**3'-UMP**

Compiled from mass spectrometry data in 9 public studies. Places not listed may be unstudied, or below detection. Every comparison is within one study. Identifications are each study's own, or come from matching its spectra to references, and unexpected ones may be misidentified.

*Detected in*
- liver (Homo sapiens); 1 study
- fallopian tube epithelial cells (Homo sapiens); 1 study
- ovarian cancer cells (Homo sapiens); 1 study
- IMR-90 cells (Homo sapiens); 1 study
- lung (Mus musculus); 1 study
- spleen B cells (Mus musculus); 1 study
- cecal contents (Mus musculus); 1 study
- rumen fluid (Ovis aries); 1 study
- edible part (Solanum lycopersicum); 1 study

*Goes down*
- amoxicillin vs vehicle — luminal contents of the colon of C57BL/6 mice — 4.6× (n=5)
- ozone vs air, both on control water — lung tissue of adult male C57BL/6J mice — 2.9× (n=8)
- ozone vs air, both on antibiotic water — lung tissue of adult male C57BL/6J mice — 2.7× (n=7)
- amoxicillin vs vehicle — luminal contents of the mid small intestine of C57BL/6 mice — 8× (n=6)